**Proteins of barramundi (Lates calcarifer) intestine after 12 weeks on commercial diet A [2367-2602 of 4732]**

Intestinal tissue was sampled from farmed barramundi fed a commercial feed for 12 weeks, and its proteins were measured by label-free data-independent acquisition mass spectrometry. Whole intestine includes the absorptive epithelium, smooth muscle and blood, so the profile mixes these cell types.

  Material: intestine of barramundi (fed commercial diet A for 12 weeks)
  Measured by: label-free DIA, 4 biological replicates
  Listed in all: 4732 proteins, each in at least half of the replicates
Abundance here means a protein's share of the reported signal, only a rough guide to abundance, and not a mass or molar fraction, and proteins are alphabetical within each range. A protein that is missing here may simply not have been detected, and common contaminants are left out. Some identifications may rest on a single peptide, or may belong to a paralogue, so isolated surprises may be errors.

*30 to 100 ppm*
gene_or_accession	accession	description
A0A4W6BQP9	A0A4W6BQP9	ATP-binding cassette, sub-family G (WHITE), member 2a
A0A4W6BZA4	A0A4W6BZA4	Protein AMBP
A0A4W6C803	A0A4W6C803	Hydroxysteroid (17-beta) dehydrogenase 14
A0A4W6CFY0	A0A4W6CFY0	NACHT domain-containing protein
A0A4W6CI20	A0A4W6CI20	sphingomyelin phosphodiesterase (EC 3.1.4.12)
A0A4W6CJA2	A0A4W6CJA2	Heat shock protein family A (Hsp70) member 1B
A0A4W6CKP7	A0A4W6CKP7	Ig-like domain-containing protein
A0A4W6CNR5	A0A4W6CNR5	Si:ch73-132f6.5
A0A4W6CNZ6	A0A4W6CNZ6	DnaJ (Hsp40) homolog, subfamily C, member 3b
A0A4W6CTK1	A0A4W6CTK1	RING-type domain-containing protein
A0A4W6CV77	A0A4W6CV77	Utrophin
A0A4W6CXS3	A0A4W6CXS3	UDP-glucuronosyltransferase (EC 2.4.1.17)
A0A4W6CYS2	A0A4W6CYS2	Ubiquitin-conjugating enzyme E2Q family member 2
A0A4W6D213	A0A4W6D213	H15 domain-containing protein
A0A4W6D6V9	A0A4W6D6V9	KAP NTPase domain-containing protein
A0A4W6D9U0	A0A4W6D9U0	Histone H2B
A0A4W6DF89	A0A4W6DF89	Ras-related protein Rab-35
A0A4W6DIR7	A0A4W6DIR7	Calpain catalytic domain-containing protein
A0A4W6DUI4	A0A4W6DUI4	S100/CaBP-9k-type calcium binding subdomain domain-containing protein
A0A4W6E3M6	A0A4W6E3M6	HP domain-containing protein
A0A4W6EH31	A0A4W6EH31	Apolipoprotein A-IV (Apolipoprotein A4)
A0A4W6EI93	A0A4W6EI93	Solute carrier family 12 member 10, tandem duplicate 1
A0A4W6ERQ5	A0A4W6ERQ5	Ig-like domain-containing protein
A0A4W6F1C1	A0A4W6F1C1	PVR cell adhesion molecule related 2 like
A0A4W6F5B3	A0A4W6F5B3	Aldehyde dehydrogenase 16 family, member A1
A0A4W6F8E9	A0A4W6F8E9	Ubiquitin carboxyl-terminal hydrolase CYLD
A0A4W6FEI1	A0A4W6FEI1	Protein-L-isoaspartate O-methyltransferase (EC 2.1.1.77)
A0A4W6FHY1	A0A4W6FHY1	Metalloendopeptidase (EC 3.4.24.-)
A0A4W6FPS7	A0A4W6FPS7	SH3 domain-containing protein
A0A4W6FS44	A0A4W6FS44	Apolipoprotein M
A0A4W6FVF0	A0A4W6FVF0	Immunoglobulin V-set domain-containing protein
A0A4W6FZK8	A0A4W6FZK8	FIIND domain-containing protein
A0A4W6G3C5	A0A4W6G3C5	SH3 domain-containing protein
A0A4W6G3Q5	A0A4W6G3Q5	AIG1-type G domain-containing protein
A0A4W6G4A9	A0A4W6G4A9	Activated RNA polymerase II transcriptional coactivator p15 (SUB1 homolog)
A0A4W6G8V9	A0A4W6G8V9	Arrestin C-terminal-like domain-containing protein
ABCB8	A0A4W6C856	Mitochondrial potassium channel ATP-binding subunit (ATP-binding cassette sub-family B member 8, mitochondrial) (Mitochondrial sulfonylurea-receptor)
ABHD10	A0A4W6DR45	Palmitoyl-protein thioesterase ABHD10, mitochondrial
acbd7	A0A4W6CAC2	ACB domain-containing protein
ACTA1	A0A4W6G0X0	Actin alpha 1, skeletal muscle
ADAP1	A0A4W6EFC7	ArfGAP with dual PH domains 1
AGFG1	A0A4W6FGZ4	ArfGAP with FG repeats 1b
ANKRD28	A0A4W6DHA6	Ankyrin repeat domain 28
AP1M1	A0A4W6EFJ6	AP-1 complex subunit mu-1
AP2A2	A0A4W6D6L7	AP-2 complex subunit alpha
apoeb	A0A4W6DAT2	Apolipoprotein Eb
ARF6	A0A4W6DNJ2	ADP-ribosylation factor 6a
ARL8B	A0A4W6CUT9	ADP-ribosylation factor-like 8Ba
ATG14	A0A4W6G5S8	Galectin
ATL2	A0A4W6BPA5	Atlastin GTPase 2
ATP13A1	A0A4W6FQ82	Endoplasmic reticulum transmembrane helix translocase
ATP6	A0A343FMU7	ATP synthase subunit a
B4GALT1	A0A4W6C6F4	Beta-1,4-galactosyltransferase (Beta-1,4-GalTase) (EC 2.4.1.-)
BABAM2	A0A4W6F8S4	BRISC and BRCA1-A complex member 2
BAX	A0A4W6CPS6	BCL2 associated X, apoptosis regulator a
BOLA1	A0A4W6BNY3	BolA family member 1
BPHL	A0A4W6FB84	Biphenyl hydrolase like
BZW1	A0A4W6ETF0	Basic leucine zipper and W2 domains 1a
c8g	A0A4W6FNH1	Complement component 8, gamma polypeptide
C9EI03	C9EI03	Elongation factor 1-alpha
CBX1	A0A4W6DYU6	Chromobox 1
CD82	A0A4W6CSF7	CD82 molecule b
CHMP1B	A0A4W6FJP9	Charged multivesicular body protein 1B
ckmb	A0A4W6D333	creatine kinase (EC 2.7.3.2)
CLINT1	A0A4W6CRB3	Clathrin interactor 1a
CLN5	A0A4W6DBP9	Bis(monoacylglycero)phosphate synthase CLN5 (Ceroid-lipofuscinosis neuronal protein 5) (Palmitoyl protein thioesterase CLN5) (S-depalmitoylase CLN5)
CLPP	A0A4W6E0X6	ATP-dependent Clp protease proteolytic subunit (EC 3.4.21.92)
CLPTM1	A0A4W6CMN7	CLPTM1 regulator of GABA type A receptor forward trafficking
commd5	A0A4W6FUB7	COMM domain-containing protein 5
COMT	A0A4W6EQ90	catechol O-methyltransferase (EC 2.1.1.6)
COQ8A	A0A4W6EPD5	Atypical kinase COQ8A, mitochondrial (Chaperone activity of bc1 complex-like) (Coenzyme Q protein 8A) (aarF domain-containing protein kinase 3)
cpdp	A0A4W6FNW0	Deoxyribodipyrimidine photo-lyase (EC 4.1.99.3) (DNA photolyase)
CPQ	A0A4W6CE02	Carboxypeptidase Q (Plasma glutamate carboxypeptidase)
cpsf6	A0A4W6EE13	Cleavage and polyadenylation specificity factor subunit 6
CRELD2	A0A4W6FIH0	Cysteine-rich with EGF-like domains 2
CRKL	A0A4W6DH10	V-crk avian sarcoma virus CT10 oncogene homolog-like
CTNNBL1	A0A4W6CMP7	Catenin, beta like 1
CTPS1	A0A4W6BZN5	CTP synthase (EC 6.3.4.2) (UTP--ammonia ligase)
CYP20A1	A0A4W6DLS3	Cytochrome P450, family 20, subfamily A, polypeptide 1
CZIB	A0A4W6FPZ7	CXXC motif containing zinc binding protein
DCAF8	A0A4W6F1L0	DDB1 and CUL4 associated factor 8
DCTN5	A0A4W6C5G4	Dynactin subunit 5
DCUN1D2	A0A4W6FGI3	DCN1-like protein (Defective in cullin neddylation protein 1-like protein)
DCXR	A0A4W6EJJ3	Dicarbonyl/L-xylulose reductase
DDX23	A0A4W6ES41	RNA helicase (EC 3.6.4.13)
DDX42	A0A4W6CFI0	RNA helicase (EC 3.6.4.13)
DPP7	A0A4W6FMY0	Dipeptidyl-peptidase 7
DQX1	A0A4W6DJK7	DEAQ-box RNA dependent ATPase 1
dusp22a	A0A4W6C2B1	protein-tyrosine-phosphatase (EC 3.1.3.48)
DYSF	A0A4W6EYJ7	Dysferlin, limb girdle muscular dystrophy 2B (autosomal recessive)
ECE2	A0A4W6F045	endothelin-converting enzyme 1 (EC 3.4.24.71)
ECHDC1	A0A4W6EIE3	Ethylmalonyl-CoA decarboxylase (EC 4.1.1.94) (Enoyl-CoA hydratase domain-containing protein 1) (Methylmalonyl-CoA decarboxylase)
EEA1	A0A4W6EBI0	Early endosome antigen 1
EIF2D	A0A4W6ELK3	Eukaryotic translation initiation factor 2D
ELOC	A0A4W6E0Y9	Elongin-C
EML4	A0A4W6E9I6	EMAP like 4
ENTPD2	A0A4W6FER9	Ectonucleoside triphosphate diphosphohydrolase 2
EPHX1	A0A4W6DP91	Epoxide hydrolase (EC 3.3.2.9)
ERO1A	A0A4W6EF83	ERO1-like protein alpha (Endoplasmic reticulum oxidoreductase alpha) (Oxidoreductin-1-L-alpha)
EXOC4	A0A4W6BVI6	Exocyst complex component Sec8
f9b	A0A4W6F1C0	Coagulation factor IX (EC 3.4.21.22) (Christmas factor)
fadd	A0A4W6D1J1	Fas (tnfrsf6)-associated via death domain
fam49al	A0A4W6FP50	Family with sequence similarity 49 member A, like
FERMT1	A0A4W6DX51	FERM domain containing kindlin 1
FGR	A0A4W6CW60	Tyrosine-protein kinase (EC 2.7.10.2)
FLII	A0A4W6CGH6	FLII actin remodeling protein
FNTA	A0A4W6FU31	Protein farnesyltransferase/geranylgeranyltransferase type-1 subunit alpha
FOXK1	A0A4W6CQY0	Forkhead box K1
FUT9	A0A4W6E7V3	Fucosyltransferase (EC 2.4.1.-)
GGA1	A0A4W6BMT3	Golgi-associated, gamma adaptin ear containing, ARF binding protein 1
GLRX5	A0A4W6CBM7	Glutaredoxin 5 homolog (S. cerevisiae)
glsb	A0A4W6BMS6	glutaminase (EC 3.5.1.2)
GLUL	A0A4W6DJL9	Glutamine synthetase (EC 6.3.1.2)
GLYCTK	A0A4W6CGY1	Glycerate kinase (EC 2.7.1.31)
GLYR1	A0A4W6D428	Cytokine-like nuclear factor N-PAC (Glyoxylate reductase 1 homolog) (Nuclear protein NP60) (Putative oxidoreductase GLYR1)
gstt2	A0A4W6FMK4	glutathione transferase (EC 2.5.1.18)
GYS1	A0A4W6BJK3	Glycogen [starch] synthase (EC 2.4.1.11)
HDAC6	A0A4W6EI16	Histone deacetylase 6
hnrnph1	A0A4W6D1V3	Heterogeneous nuclear ribonucleoprotein H1
HPCAL1	A0A4W6F683	Hippocalcin-like protein 1
HTATIP2	A0A4W6EJ36	Oxidoreductase HTATIP2
IPO5	A0A4W6ES56	Karyopherin (importin) beta 3
IST1	A0A4W6ER09	IST1 homolog (Charged multivesicular body protein 8)
ITGA3	A0A4W6DHG8	Integrin, alpha 3b
KANK2	A0A4W6C1W5	KN motif and ankyrin repeat domain-containing protein 2
KRIT1	A0A4W6CEC7	KRIT1 ankyrin repeat containing
LOC108873615	A0A4W6E735	Uncharacterized protein LOC108873615
LOC108877215	A0A4W6C5P2	AIG1-type G domain-containing protein
LOC108880357	A0A4W6DEF1	Lipocalin/cytosolic fatty-acid binding domain-containing protein
LOC108882836	A0A4W6D1S0	Cationic amino acid transporter C-terminal domain-containing protein
LOC108883597	A0A4W6E9D3	Ubiquinol-cytochrome c reductase, complex III subunit XI
LOC108884372	A0A4W6EX76	Transporter
LOC108885345	A0A4W6G5F2	Aspartyl beta-hydroxylase/Triadin domain-containing protein
LOC108885573	A0A4W6EJK9	Protein SSUH2 homolog
LOC108888351	A0A4W6FYA6	Serine/threonine kinase 38 like
LOC108895889	A0A4W6BSY3	Tetraspanin
LOC108895900	A0A4W6BTQ0	Acyl-CoA thioesterase 15
LOC108896721	A0A4W6D435	Proenkephalin-A
LOC108898142	A0A4W6DYI7	NTF2-related export protein
LOC108899269	A0A4W6C1B2	non-specific serine/threonine protein kinase (EC 2.7.11.1)
LOC108900060	A0A4W6DJT0	Activated leukocyte cell adhesion molecule a
LOC127142651	A0A4W6DEI7	Pteroicidin-alpha
MAN1C1	A0A4W6BZQ1	alpha-1,2-Mannosidase (EC 3.2.1.-)
mavs	A0A4W6DR23	Caspase recruitment domain-containing protein
MDA5	A0A1D8MDC4	RNA helicase (EC 3.6.4.13)
MFN2	A0A4W6CVA9	Mitofusin 2
MICU2	A0A4W6DZM8	Mitochondrial calcium uptake 2
MIOS	A0A4W6G578	Missing oocyte, meiosis regulator, homolog (Drosophila)
MLKL	A0A4W6ED93	Mixed lineage kinase domain like pseudokinase
MOB2	A0A4W6ERQ9	MOB kinase activator 2a
MOGS	A0A4W6C145	Mannosyl-oligosaccharide glucosidase (EC 3.2.1.106)
mrps21	A0A4W6FAU7	Mitochondrial ribosomal protein S21
MRPS22	A0A4W6C693	Mitochondrial ribosomal protein S22
MRPS34	A0A4W6BQF8	Mitochondrial ribosomal protein S34
mrps9	A0A4W6D7U0	Mitochondrial ribosomal protein S9
MTX2	A0A4W6BNP2	Metaxin 2
MYEF2	A0A4W6CCU2	Myelin expression factor 2
NAA15	A0A4W6DY90	N-alpha-acetyltransferase 15, NatA auxiliary subunit a
NAA25	A0A4W6DFZ9	N-alpha-acetyltransferase 25, NatB auxiliary subunit
NCSTN	A0A4W6BTV6	Nicastrin
ND1	Q3IA76	NADH-ubiquinone oxidoreductase chain 1 (EC 7.1.1.2)
NDUFA4	A0A4W6CLC4	NDUFA4 mitochondrial complex associated a
ndufc2	A0A4W6C4A0	NADH dehydrogenase [ubiquinone] 1 subunit C2
NIF3L1	A0A4W6G5V5	NIF3-like protein 1
NIT1	A0A4W6DTQ6	Nitrilase 1
NSUN2	A0A4W6FKA3	tRNA (cytosine(34)-C(5))-methyltransferase
NUDC	A0A4W6CMV9	Nuclear migration protein nudC (Nuclear distribution protein C homolog)
OGT	A0A4W6DZQ5	UDP-N-acetylglucosamine--peptide N-acetylglucosaminyltransferase 110 kDa subunit
PBDC1	A0A4W6ES76	Polysaccharide biosynthesis domain containing 1
PELO	A0A4W6CPW2	Protein pelota homolog
pglyrp2	A0A4W6FP12	Peptidoglycan recognition protein 2
PIK3CG	A0A4W6FXK4	phosphatidylinositol-4,5-bisphosphate 3-kinase (EC 2.7.1.153)
PIP4K2A	A0A4W6FQ81	Phosphatidylinositol 5-phosphate 4-kinase type-2 alpha
PKP1	A0A4W6CJC3	Plakophilin 1b
PLAA	A0A4W6EF51	Phospholipase A2-activating protein
PM20D2	A0A4W6DQ10	Peptidase M20 domain containing 2
PMVK	A0A4W6DEE6	Phosphomevalonate kinase (PMKase) (EC 2.7.4.2)
POLR2E	A0A4W6D8I4	DNA-directed RNA polymerase II subunit E (RPB5 homolog)
PPIE	A0A4W6DRM2	Peptidyl-prolyl cis-trans isomerase E (PPIase E) (EC 5.2.1.8)
PPIH	A0A4W6G8L2	Peptidyl-prolyl cis-trans isomerase (PPIase) (EC 5.2.1.8)
PRAF2	A0A4W6C7N0	PRA1 family protein
PRKAA1	A0A4W6BQH4	Acetyl-CoA carboxylase kinase (EC 2.7.11.1) (EC 2.7.11.31) (Hydroxymethylglutaryl-CoA reductase kinase)
prkacbb	A0A4W6D433	cAMP-dependent protein kinase (EC 2.7.11.11)
PRKG1	A0A4W6CPG1	cGMP-dependent protein kinase (EC 2.7.11.12)
PRPF4	A0A4W6CLV3	PRP4 pre-mRNA processing factor 4 homolog (yeast)
pyyb	A0A4W6DFE6	Peptide YYb
rab13	A0A4W6FU79	Ras-related protein Rab-13
RABGAP1L	A0A4W6CM47	RAB GTPase activating protein 1 like
RAP2B	A0A4W6C0N5	small monomeric GTPase (EC 3.6.5.2)
RDH11	A0A4W6FC16	Retinol dehydrogenase 12
REEP5	A0A4W6DQB1	Receptor expression-enhancing protein
rhoab	A0A4W6G864	Rho-related GTP-binding protein RhoA-B
RNF114	A0A4W6F9Y3	E3 ubiquitin-protein ligase RNF114 (EC 2.3.2.27) (RING finger protein 114) (RING-type E3 ubiquitin transferase RNF114) (Zinc finger protein 313)
RNMT	A0A4W6DZJ6	mRNA cap guanine-N7 methyltransferase (EC 2.1.1.56)
ROCK1	A0A4W6C714	Rho-associated protein kinase (EC 2.7.11.1)
ROCK2	A0A4W6F8Q0	Rho-associated protein kinase (EC 2.7.11.1)
RPL7L1	A0A4W6DP70	Ribosomal protein L7-like 1
S100P	A0A4W6DAL0	S100 calcium binding protein P
SCAMP2	A0A4W6C7G7	Secretory carrier-associated membrane protein (Secretory carrier membrane protein)
scarb2c	A0A4W6C331	Scavenger receptor class B, member 2c
SEC63	A0A4W6EAI5	SEC63 homolog, protein translocation regulator
SERGEF	A0A4W6DAX3	Tetraspanin
SERPINH1	A0A4W6CTK6	Serpin H1 (Collagen-binding protein)
si:ch211-105c13.3	A0A4W6FVK6	EF-hand domain-containing protein
si:ch211-127i16.2	A0A4W6C0G9	Amine oxidase (EC 1.4.3.-)
si:ch211-71n6.4	A0A4W6CRG7	Carboxylic ester hydrolase (EC 3.1.1.-)
si:dkey-32e23.4	A0A4W6G6R8	Interferon-induced GTP-binding protein Mx (Interferon-inducible Mx protein)
si:dkey-85k7.12	A0A4W6E8U8	Interferon-induced very large GTPase 1
SLC26A1	A0A4W6BN38	Sulfate anion transporter 1 (Solute carrier family 26 member 1)
SLC31A1	A0A4W6CQ56	Copper transport protein
SLK	A0A4W6CVK9	non-specific serine/threonine protein kinase (EC 2.7.11.1)
SNX9	A0A4W6D3U1	Sorting nexin
STEAP4	A0A4W6DSH5	STEAP family member 4
STK38	A0A4W6CPZ8	Serine/threonine kinase 38a
STOML2	A0A4W6F6D8	Stomatin (EPB72)-like 2
TESC	A0A4W6EFB1	Calcineurin B homologous protein 3 (Tescalcin)
TGM2	A0A4W6BYG3	Protein-glutamine gamma-glutamyltransferase 2
TM9SF4	A0A4W6BQG1	Transmembrane 9 superfamily member
TOM1L2	A0A4W6GAA0	Target of myb1 like 2 membrane trafficking protein
TPD52L2	A0A4W6G048	Tpd52 like 2b
TPM2	A0A4W6FCC6	Tropomyosin 2 (beta)
TPPP3	A0A4W6CR46	Tubulin polymerization-promoting protein family member 3
TRAPPC12	A0A4W6C521	Trafficking protein particle complex subunit 12
TRAPPC8	A0A4W6CYI7	Trafficking protein particle complex subunit 8
TRIP12	A0A4W6EH09	E3 ubiquitin-protein ligase (EC 2.3.2.26)
ube2m	A0A4W6FBE1	UBC core domain-containing protein
UFL1	A0A4W6DLY5	E3 UFM1-protein ligase 1 (E3 UFM1-protein transferase 1)
UPB1	A0A4W6G9B7	Ureidopropionase, beta
UQCRB	A0A4W6DXD4	Cytochrome b-c1 complex subunit 7
VAV2	A0A4W6BV89	Vav guanine nucleotide exchange factor 2
VPS28	A0A4W6DVV3	Vacuolar protein sorting-associated protein 28 homolog
XRCC6	A0A4W6FZK1	X-ray repair complementing defective repair in Chinese hamster cells 6
YARS2	A0A4W6CWA6	Tyrosine--tRNA ligase (EC 6.1.1.1) (Tyrosyl-tRNA synthetase)
YTHDF1	A0A4W6DVY2	YTH domain-containing family protein
ZAP70	A0A4W6CSU7	Tyrosine-protein kinase (EC 2.7.10.2)
zgc:101765	A0A4W6ENV7	Uncharacterized oxidoreductase Mvan_2161